## Rattus norvegicus 5'-nucleotidase domain-containing protein 2 (Nt5dc2) [Q6Q0N3]

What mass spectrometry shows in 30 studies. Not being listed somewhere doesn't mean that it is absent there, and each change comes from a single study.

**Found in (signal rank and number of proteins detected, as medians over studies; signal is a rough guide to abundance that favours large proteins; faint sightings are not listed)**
• heart primordium [no. 390 of 7200 (1 study)]
• primitive heart tube [no. 420 of 7100 (1 study)]
• cultured neuronal cells [no. 580 of 6300 (1 study)]
• R28 cells [no. 770 of 4200 (1 study)]
• neurointermediate lobe of pituitary [no. 1400 of 7400 (2 studies, 1200 to 1600)]
• ovary [no. 980 of 2400 (1 study)]
• astrocytes [no. 1500 of 3700 (1 study)]
• RCS cells [no. 1500 of 3400 (1 study)]
• atrial cardiomyocytes [no. 1900 of 4400 (1 study)]
• thymus [no. 1800 of 3800 (1 study)]
• cardiac fibroblasts [no. 1500 of 2800 (1 study)]
• oligodendrocyte precursor cells [no. 1800 of 3400 (1 study)]
• PC12 cells [no. 2000 of 3700 (2 studies, 1700 to 2300)]
• bone marrow mesenchymal stromal cells [no. 2800 of 7300 (1 study)]
• submandibular gland [no. 2300 of 4700 (1 study)]
• cardiomyocytes [no. 2500 of 4200 (2 studies, 2100 to 2900)]
• spermatids [no. 2600 of 4200 (1 study)]
• spinal cord [no. 3300 of 6600 (3 studies, 3000 to 3900)]
• prostate [no. 2600 of 3900 (1 study)]
• cerebellum molecular layer [no. 3100 of 5100 (1 study)]
• cortical neurons [no. 2900 of 4700 (1 study)]
• spermatocytes [no. 2900 of 4300 (1 study)]
• brain [no. 3400 of 5700 (2 studies, 1700 to 5000)]
• heart [no. 4400 of 6700 (1 study)]

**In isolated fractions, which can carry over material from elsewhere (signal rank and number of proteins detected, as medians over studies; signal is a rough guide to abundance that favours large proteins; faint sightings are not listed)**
• L6 myoblasts, membranes [no. 1600 of 6200 (1 study)]

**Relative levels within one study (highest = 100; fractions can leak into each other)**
• tumor cell spheroids 100, angiotumoroids 37

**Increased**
• angiotumoroids of primary rat breast tumor cells co-cultured with adipose-derived microvascular fragments in low-attachment culture vs spheroids of rat adipose-derived microvascular fragments grown in low-attachment culture; angiotumoroid (tumor cells plus microvascular fragments) vs microvascular fragment spheroid: quantified only in Angiotumoroid (n=4)
• neonatal rat ventricular myocytes in culture; Tbx18 transduction vs GFP transduction: 1.4× (n=5)

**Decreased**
• angiotumoroids of primary rat breast tumor cells co-cultured with adipose-derived microvascular fragments in low-attachment culture vs spheroids of primary rat breast tumor cells grown in low-attachment culture; angiotumoroid (tumor cells plus microvascular fragments) vs tumor cell spheroid: 2.5× (n=4)

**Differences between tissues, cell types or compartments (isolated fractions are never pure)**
• Rattus norvegicus; cardiac fibroblasts vs cardiomyocytes: 1.9× higher (n=3)